ESPL1, Separin, Homo sapiens [Q14674]

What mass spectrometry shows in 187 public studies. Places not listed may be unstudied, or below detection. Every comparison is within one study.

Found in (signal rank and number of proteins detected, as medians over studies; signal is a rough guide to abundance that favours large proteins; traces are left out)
- colon cancer cells [rank 560 of 6100 (1 study)]
- D283 Med cells [rank 1400 of 9600 (1 study)]
- MDA-MB-231-LM2 cells [rank 1200 of 5600 (1 study)]
- HEK293 Flp-In cells [rank 2200 of 8400 (1 study)]
- T-REx-293 cells [rank 2100 of 7100 (2 studies, 910 to 3200)]
- SK-BR-3 cells [rank 1900 of 5600 (1 study)]
- cultured breast cell line [rank 2100 of 6900 (1 study)]
- 1321N1 cells [rank 2900 of 11000 (1 study)]
- LM2 cells [rank 2500 of 7400 (1 study)]
- HEL cells [rank 2200 of 5500 (1 study)]
- KBM-7 cells [rank 2700 of 7500 (1 study)]
- MDA-MB-468 cells [rank 2600 of 6700 (3 studies, 1500 to 5000)]
- NALM-6 cells [rank 2900 of 8100 (1 study)]
- BT-474 cells [rank 2400 of 5600 (1 study)]
- OCI-Ly1 cells [rank 2900 of 7900 (1 study)]
- MIA PaCa-2 cells [rank 2700 of 6100 (2 studies, 600 to 4800)]
- Flp-In T-REx 293 cells [rank 3100 of 8300 (1 study)]
- RCC4 cells [rank 2800 of 6300 (1 study)]
- UM-UC-3 cells [rank 2600 of 5200 (1 study)]
- HUVEC-CS cells [rank 2800 of 5900 (1 study)]
- 293T cells [rank 3200 of 7600 (1 study)]
- A673 cells [rank 3000 of 6300 (1 study)]
- ovarian tumor [rank 3500 of 8900 (1 study)]
- RKO cells [rank 3200 of 7200 (2 studies, 2400 to 3900)]
- 293T cells (Homo sapiens with Severe acute respiratory syndrome coronavirus 2) [rank 3300 of 7600 (1 study)]
- K029A cells [rank 3100 of 6600 (1 study)]
- MelJuSo cells [rank 3100 of 6700 (1 study)]
- Flp-In 293 cells [rank 3400 of 7700 (1 study)]
- MM.1S cells [rank 3400 of 7600 (2 studies, 3000 to 3800)]
- U2OS cells [rank 3500 of 7600 (7 studies, 2300 to 5700)]
- Huh7 cells (Homo sapiens with Severe acute respiratory syndrome coronavirus 2) [rank 3500 of 7600 (1 study)]
- MDA-MB-231 cells [rank 3500 of 7100 (4 studies, 1500 to 6500)]
- HCT116 cells [rank 3800 of 8100 (8 studies, middle half 3700 to 3900)]
- HEK293T cells [rank 3600 of 7200 (16 studies, middle half 2900 to 4300)]
- SK-MEL-28 cells [rank 4500 of 11000 (1 study)]
- HEK293 cells [rank 3600 of 7100 (23 studies, middle half 2500 to 4100)]
- lymphoma cell lines [rank 4200 of 9100 (1 study)]
- embryonic stem cells [rank 4200 of 9000 (1 study)]
- Huh7 cells [rank 3900 of 7400 (4 studies, 1600 to 4800)]
- MCF7 cells [rank 4000 of 7600 (7 studies, 1100 to 5300)]
- A375 cells [rank 4100 of 8000 (3 studies, 3400 to 4800)]
- Jurkat cells [rank 4200 of 8400 (3 studies, 2200 to 6400)]
- KM12 cells [rank 3800 of 6700 (1 study)]
- tumor [rank 3700 of 6200 (1 study)]
- BT-20 cells [rank 4200 of 8100 (1 study)]
- T24 cells [rank 3500 of 5700 (1 study)]
- U937 cells [rank 4000 of 7300 (1 study)]
- trophectoderm-like cells [rank 4400 of 8600 (1 study)]
- T-ALL cells [rank 4100 of 7500 (1 study)]
- K562 cells [rank 4200 of 7900 (6 studies, 3100 to 5900)]
- SW480 cells [rank 4300 of 7900 (3 studies, 2400 to 5100)]
- induced pluripotent stem cells [rank 4300 of 7800 (10 studies, middle half 3900 to 5000)]
- HaCaT cells [rank 4500 of 8400 (1 study)]
- PANC-1 cells [rank 4500 of 8200 (2 studies, 3500 to 5500)]
- HAP1 cells [rank 4300 of 7400 (6 studies, 2800 to 5300)]
- SK-MEL-2 cells [rank 4100 of 6600 (1 study)]
- JJN-3 cells [rank 4600 of 8400 (1 study)]
- NCI-H929 cells [rank 4700 of 8500 (1 study)]
- COR-L24 cells [rank 4800 of 8500 (1 study)]
- cultured cancer cells [rank 4700 of 8300 (1 study)]
- Ishikawa cells [rank 4300 of 6800 (1 study)]
- embryoid bodies [rank 4500 of 7200 (1 study)]
- LS180 cells [rank 5500 of 11000 (1 study)]
- SW1990 cells [rank 4500 of 7000 (1 study)]
- HepG2 cells [rank 4900 of 8200 (1 study)]
- A549 cells [rank 4500 of 6900 (1 study)]
- WM239A cells [rank 4600 of 7100 (1 study)]
- SW620 cells [rank 4600 of 7200 (2 studies, 4000 to 5300)]
- QBI-293 cells [rank 4600 of 7000 (1 study)]
- Ramos cells [rank 4700 of 6800 (1 study)]
- HT-29 cells [rank 4700 of 6800 (1 study)]
- SNU-C5 cells (Homo sapiens with Escherichia coli) [rank 5500 of 9100 (1 study)]
- NCI-H660 cells [rank 5600 of 9500 (1 study)]
- MAST109 cells [rank 5400 of 8700 (1 study)]
- HT-1080 cells [rank 5300 of 8500 (2 studies, 5200 to 5400)]
- MEL202 R625G-DEG cells [rank 5100 of 7900 (1 study)]
- foreskin fibroblasts [rank 5500 of 9000 (1 study)]
- SNU-C5 cells [rank 5200 of 8000 (1 study)]
- Mast97 cells [rank 5500 of 8700 (1 study)]
- cancer cell lines [rank 5000 of 7300 (1 study)]
- HMC3 cells [rank 5400 of 8200 (1 study)]
- SH-SY5Y cells [rank 5800 of 9400 (3 studies, 4600 to 6400)]
- Ewing sarcoma cells [rank 5100 of 7300 (1 study)]
- PSN1 cells [rank 6000 of 8900 (1 study)]
- KCNR cells [rank 6100 of 8700 (1 study)]

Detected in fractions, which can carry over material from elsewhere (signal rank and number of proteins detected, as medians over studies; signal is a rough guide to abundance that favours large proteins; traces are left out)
- HEK293 cells, polysome fractions 9-10 [rank 700 of 2900 (1 study)]

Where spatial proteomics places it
- nucleus [U2OS cells, CFBE41o- cells]
- cytosol [NCI-H1975 cells, HEK293 cells]
- cytosol, including cytoskeleton [HCC827 cells]

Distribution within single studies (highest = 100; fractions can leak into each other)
- RKO cells 100, induced pluripotent stem cells 96, HT-29 cells 32
- embryonic stem cells 100, embryoid bodies 70, foreskin fibroblasts 57
- U2OS cells 100, HEK293T cells 95, HCT116 cells 87, RPE1 cells 42
- fractions of neural stem cells: cytosol 100, whole 83, nucleus 47

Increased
- primary B cells isolated from human peripheral blood and cultured; EBV infection (4 days) vs uninfected: 9.2x (n=3)
- primary B cells isolated from human peripheral blood and cultured; EBV infection (7 days) vs uninfected: 8.6x (n=3)
- primary B cells isolated from human peripheral blood and cultured; EBV infection (14 days) vs uninfected: 7x (n=3)
- cultured human cancer cells carrying mutant p53 R273H; p53 and p62 double knockdown vs control shRNA: 1.6x (n=2)
- human HCT116 colorectal cancer cells; BRG1 knockout after 8 months vs early time point: 1.4x (n=2)
- human HEK293 wild-type cells; hypoxia (1% O2, 1 week) vs normoxia (21% O2): 1.7x (n=3)
- human induced pluripotent stem cells 201B7 vs human dermal fibroblasts HDF1388 in culture; iPSC 201B7 vs parental dermal fibroblasts: quantified only in iPSC (n=3)
- human K029A melanoma cells; pitavastatin plus GGPP vs pitavastatin alone, in BRAF-inhibitor resistant cells: 1.8x (n=3)
- early-stage non-small cell lung cancer tumours; squamous cell carcinoma vs adenocarcinoma: 1.3x (n=32)
- early-stage non-small cell lung cancer tumours; large cell carcinoma vs adenocarcinoma: 1.5x (n=22)
- early-stage non-small cell lung cancer tumours; large cell neuroendocrine carcinoma vs adenocarcinoma: 2.4x (n=10)
- human MDA-MB-231 breast cancer cells; CX-5461 (18 h) vs untreated: 1.8x (n=5)
- human MEL202 uveal melanoma cells with SF3B1 R625G mutation; talazoparib (50 nM, 48 h) vs DMSO: 1.5x (n=3)
- human OVCAR3 ovarian cancer cells; wheldone (1 µM, 24 h) vs DMSO: 2x (n=3)
- human SW620 colorectal adenocarcinoma cells expressing HLA-A*03:01; chemotherapy vs DMSO: 1.6x (n=3)
- human U1 promonocytic cells latently infected with HIV-1; DON plus prostratin vs untreated: 1.4x (n=3)
- human U251 glioblastoma cells under continuous temozolomide treatment; temozolomide for 3 days vs untreated: 2x (n=5)
- human U251 glioblastoma cells under continuous temozolomide treatment; temozolomide for 6 days vs untreated: 2.4x (n=5)
- human U251 glioblastoma cells under continuous temozolomide treatment; temozolomide for 21 days vs untreated: 1.6x (n=5)

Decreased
- human A375 melanoma cells; vemurafenib (24 h) vs untreated: quantified only in untreated (n=3)
- human A375 melanoma cells; riboflavin-deficient vs 1 µM riboflavin medium, 144 h: 1.9x (n=5)
- human A431 epidermoid carcinoma cells; gefitinib (48 h) vs untreated, both with control siRNA: 1.5x (n=3)
- human A549 lung carcinoma cells; cisplatin vs dimethylformamide vehicle: 2x (n=5)
- 10-week cortical organoids differentiated from human induced pluripotent stem cells vs human induced pluripotent stem cells (UCLiOO017-A-1 line); cortical organoids (IDMA medium) vs undifferentiated iPSCs: quantified only in iPSC (n=3)
- cultured human cells; covalent PIN1 inhibitor CL41 vs DMSO: 1.5x (n=2)
- cultured human cells; covalent PIN1 inhibitor CL71 vs DMSO: 1.3x (n=2)
- cultured human cells (FamB set); Torin plus ATR inhibitor vs Torin alone: 1.3x (n=4)
- embryoid bodies differentiated from human hi12 iPSCs vs human hi12 induced pluripotent stem cells; embryoid bodies vs iPSCs: 1.4x (n=3)
- embryoid bodies differentiated from human H9 embryonic stem cells vs human H9 embryonic stem cells; embryoid body differentiation vs undifferentiated stem cells: 1.4x (n=3)
- embryoid bodies differentiated from human HS980 embryonic stem cells vs human HS980 embryonic stem cells; embryoid body differentiation vs undifferentiated stem cells: 1.4x (n=3)
- FACS-sorted erythroid cells from in vitro differentiation of human CD34+ hematopoietic stem and progenitor cells; orthochromatic stage vs polychromatophilic stage: 3.3x (n=4)
- patient-derived GNS166 glioma stem cells cultured as adherent neural stem cell cultures; 5 µM FRB44 vs untreated: 4.5x (n=4)
- patient-derived GNS166 glioma stem cells cultured as adherent neural stem cell cultures; 5 µM FRB56 vs untreated: 3.6x (n=4)
- human HCCLM3 hepatocellular carcinoma cells; TGFB1 (10 ng/mL, 48 h) vs untreated: 2.6x (n=3)
- human HCT-116 colon cancer cells; CB039 (24 h) vs DMSO: 2.8x (n=4)
- human HCT-116 colon cancer cells; CB093 (24 h) vs DMSO: 2x (n=4)
- human HEK-293 cells with a doxycycline-inducible GFP-TDP-43 wild type transgene; doxycycline induction of GFP-TDP-43 wild type vs uninduced: 1.6x (n=4)
- human HEK293 cells; BI03058451 (1 µM, 24 h) vs DMSO: 1.3x (n=3)
- human HEK293T cells; chronic heat stress 39 °C for 4 days vs 37 °C, wild type: 2x (n=3)
- human HEK293T cells; chronic heat stress 39 °C for 1 day vs 37 °C, Hsp90α knockout: 1.7x (n=3)
- human HEK293T cells; chronic heat stress 39 °C for 4 days vs 37 °C, Hsp90α knockout: 2.3x (n=3)
- human HEK293T cells; chronic heat stress 39 °C for 1 day vs 37 °C, Hsp90β knockout: 1.8x (n=3)
- human HEK293T cells; chronic heat stress 39 °C for 4 days vs 37 °C, Hsp90β knockout: 1.8x (n=3)
- human HT29 colorectal cancer cells; PHD2 and GSTP1 double knockout vs control: 3.3x (n=3)
- NP-40-insoluble fraction of human IMR90 lung fibroblasts; replicative senescent vs proliferative: 2.1x (n=4)
- NP-40-insoluble fraction of human IMR90 lung fibroblasts; replicative senescent vs proliferative, both ATP-supplemented: 3.1x (n=4)
- proliferative early-passage human IMR90 lung fibroblasts; Inflachromene (5 days) vs untreated: quantified only in untreated (n=3)
- proliferative early-passage human IMR90 lung fibroblasts; DMAG-17 (3 days) vs untreated: quantified only in untreated (n=3)
- proliferative early-passage human IMR90 lung fibroblasts; serum starvation (0.01% FBS, 1 day) vs complete medium: quantified only in untreated (n=3)
- human IMR90 lung fibroblasts; replicative senescence vs proliferative: 1.5x (n=4)
- human IMR90 lung fibroblasts; replicative senescence vs proliferative, both treated with 8 uM Bortezomib for 4 h: 1.7x (n=4)
- induced hepatocytes differentiated from human iPSCs in culture vs human induced pluripotent stem cells; induced hepatocytes vs iPSCs, both control: quantified only in iPSC control (n=5)
- human hiPSC-derived Ngn2-induced neurons vs human hiPSCs; Ngn2-induced neurons (18 days) vs hiPSCs: 21x (n=2)
- H9 human embryonic stem cells differentiating into induced neurons by NGN2 induction; day 1 vs day 0 of neuronal differentiation: 2.1x (n=2)
- H9 human embryonic stem cells differentiating into induced neurons by NGN2 induction; day 2 vs day 0 of neuronal differentiation: 2.8x (n=2)
- H9 human embryonic stem cells differentiating into induced neurons by NGN2 induction; day 4 vs day 0 of neuronal differentiation: 7.9x (n=2)
- H9 human embryonic stem cells differentiating into induced neurons by NGN2 induction; day 6 vs day 0 of neuronal differentiation: 5.6x (n=2); this study has 3 more such comparisons
- human iPSC-derived cells carrying doxycycline-inducible NGN2, cultured feeder-free; day 7 of neuronal induction vs undifferentiated iPSCs: quantified only in iPSC (n=3)
- human iPSC-derived cells carrying doxycycline-inducible NGN2, cultured feeder-free; day 14 of neuronal induction vs undifferentiated iPSCs: 11x (n=3)
- human induced pluripotent stem cells differentiated into keratinocytes in culture; day 17 of differentiation vs day 0: quantified only in Day 0 (n=5)
- human KOLF2.1J iPSCs differentiated into neurons in culture; day 3 of neuronal differentiation vs undifferentiated iPSCs: 4.5x (n=5)
- human KOLF2.1J iPSCs differentiated into neurons in culture; day 14 of neuronal differentiation vs undifferentiated iPSCs: quantified only in day 0 (n=5)
- human KOLF2.1J iPSCs differentiated into neurons in culture; day 21 of neuronal differentiation vs undifferentiated iPSCs: quantified only in day 0 (n=5)
- human KOLF2.1J iPSCs differentiated into neurons in culture; day 28 of neuronal differentiation vs undifferentiated iPSCs: quantified only in day 0 (n=5)
- human K029A melanoma cells; pitavastatin (24 h) vs DMSO, in BRAF-inhibitor resistant cells: 1.8x (n=3)
- chronically BRAF-inhibitor adapted human K029A melanoma cells; pitavastatin (24 h) vs DMSO, in LacZ-expressing cells: 1.3x (n=3)
- human MDA-MB-231 breast cancer cells; palbociclib (7 days) vs DMSO, in serum-containing medium: 1.7x (n=2)
- human MDA-MB-231 breast cancer cells; palbociclib (7 days) vs DMSO, serum-free medium for the last 24 h: 1.8x (n=3)
- human MEG-01 megakaryoblastic cells; wild-type FLI1 overexpression vs empty vector: 1.6x (n=4)
- Mel-167 circulating melanoma tumor cell line with doxycycline-inducible CTTN shRNA; doxycycline-induced CTTN knockdown vs uninduced: 2.8x (n=3)
- human MM.1S multiple myeloma cells; palbociclib (24 h) vs DMSO: 1.9x (n=2)
- human MM.1S multiple myeloma cells; YKL-06-102 (24 h) vs DMSO: 1.7x (n=2)
- human MM1.S multiple myeloma cells; dexamethasone plus spironolactone 10 µM vs solvent control: 3x (n=4)
- human MM.1S multiple myeloma cells; E14 (1 µM, 18 h) vs DMSO: 1.9x (n=4)
- human NCI-H1944 lung adenocarcinoma cells; IFN-γ (48 h) vs no IFN-γ, both with PTP4A1 siRNA: 1.6x (n=3)
- human OCI-Ly18 diffuse large B cell lymphoma cells; DOT1L inhibitor plus EZH2 inhibitor vs DMSO: 1.6x (n=4)
- human OMM2.5 uveal melanoma cells expressing Cas9 with a doxycycline-inducible CDS2 sgRNA; doxycycline-induced CDS2 knockout vs DMSO vehicle: 2.9x (n=3)
- human PANC-1 pancreatic cancer cells; RMC-7977 (24 h) vs DMSO: 2.1x (n=3)
- human PANC-1 pancreatic cancer cells; RMC-7977 (168 h) vs DMSO: 2.8x (n=3)
- human RC-K8 lymphoma cell clones; ZNF217 knockout vs wild type: 1.5x (n=4)
- human SH-SY5Y neuroblastoma cells; differentiation for 10 days vs undifferentiated, wild type: quantified only in WT undifferentiated (n=3)
- human SW1222 colorectal cancer cells; acidic pH 6.4 vs pH 7.4, both in hypoxia: 2.4x (n=3)
- human U2OS cells; EL133 vs DMSO: 1.6x (n=4)
- human U2OS cells; Bardoxolone vs DMSO: 1.7x (n=4)

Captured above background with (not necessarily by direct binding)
- PhastID proximity-labeling streptavidin pull-downs from human A549 cells; KRAS G12V PhastID pull-down vs no-bait control: 30x (n=3)
- streptavidin pull-downs of biotinylated proteins from human cells with doxycycline-inducible TurboID fusions; RAF1 catalytic domain-TurboID vs GFP-TurboID, both in full medium: 2.7x (n=3)
- streptavidin pull-downs of biotinylated proteins from human cells with doxycycline-inducible TurboID fusions; RAF1 catalytic domain-TurboID vs GFP-TurboID, both amino acid starved for 30 min: 2.2x (n=3)
- pull-downs with recombinant AMP-Rlig1 from lysates of human HEK293 Rlig1-knockout cells vs pull-downs with beads alone from lysates of human HEK293 Rlig1-knockout cells; AMP-Rlig1 pull-down vs bead control, unstressed cells: quantified only in AMP-Rlig1 (n=3)
- pull-downs with recombinant K57A-Rlig1 from lysates of human HEK293 Rlig1-knockout cells vs pull-downs with beads alone from lysates of human HEK293 Rlig1-knockout cells; K57A-Rlig1 pull-down vs bead control, unstressed cells: quantified only in K57A-Rlig1 (n=3)
- anti-GFP pull-downs from human HEK293T cells transiently expressing GFP-fusion proteins; GFP-TRIB2 pull-down vs GFP alone: 3.5x (n=3)
- RNA-binding protein pull-downs from human Jurkat T cells co-incubated with EVs from RBE cells; EV RNA-tagged pull-down vs control, 3 h co-incubation: 6x (n=3)
- RNA-binding protein pull-downs from human Jurkat T cells co-incubated with EVs from RBE cells; EV RNA-tagged pull-down vs control, 5 h co-incubation: 10x (n=3)
- anti-FOSL1 immunoprecipitates from in vitro differentiated human Th17 cells derived from umbilical cord blood naive CD4+ T cells; FOSL1 pull-down vs control IgG: 6.8x (n=3)

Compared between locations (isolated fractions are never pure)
- Homo sapiens; foreskin fibroblasts vs H9 embryonic stem cells: 1.7x lower (n=3)
- Homo sapiens; foreskin fibroblasts vs HS980 embryonic stem cells: 1.7x lower (n=3)
- Homo sapiens; HT-29 cells vs iPSCs: 2.9x lower (n=3)
- human neural stem cells; nucleus vs whole cell input: 1.8x lower (n=4)
- human neural stem cells; nucleus vs cytosol: 2.1x lower (n=4)

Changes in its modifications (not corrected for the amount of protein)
- S1399 phosphorylation (Q14674): human MIA PaCa-2 pancreatic cancer cells; MRTX1257 (24 h) vs DMSO: 1.6x lower (n=4)
- S1508 phosphorylation (Q14674): FACS-sorted erythroid cells from in vitro differentiation of human CD34+ hematopoietic stem and progenitor cells; orthochromatic stage vs polychromatophilic stage: 3.7x lower (n=4)
- S1508 phosphorylation (Q14674): human PANC-1 pancreatic carcinoma cells; vvDD-IL2 vaccinia virus infection vs mock: 1.5x lower (n=4)
- S1508 phosphorylation (Q14674): human RPE-1 retinal pigment epithelial cells; DYRK1A(WT)-SFB overexpression vs parental: 4.9x lower (n=4)
- S1508 phosphorylation (Q14674): human RPE-1 retinal pigment epithelial cells; kinase-dead DYRK1A(K188R)-SFB vs wild-type DYRK1A-SFB overexpression: 5.2x higher (n=4)
- S1508 phosphorylation (Q14674): human pluripotent stem cells differentiating into cerebral organoids; 8 days vs 0 min of differentiation: 1.4x lower (n=4)
- S1545 phosphorylation (Q14674): human BL-2 Burkitt lymphoma cells; 30 min anti-IgM stimulation vs unstimulated, both with DMSO solvent: 1.4x lower (n=2)
- S1649 phosphorylation (Q14674): human SU-DHL-4 cells; additional 10% serum (10 min) vs untreated: 1.6x higher (n=4)